== Cysteine protease (Atg4c), Rattus norvegicus ==

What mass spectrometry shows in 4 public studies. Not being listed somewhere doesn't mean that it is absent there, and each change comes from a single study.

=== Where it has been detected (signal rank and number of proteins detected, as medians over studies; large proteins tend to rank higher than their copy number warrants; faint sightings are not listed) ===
frontal cortex — rank 3200 of 6700 (1 study)
hippocampus — rank 4200 of 6700 (2 studies, 2900 to 5500)
INS-1E cells — rank 7100 of 10000 (1 study)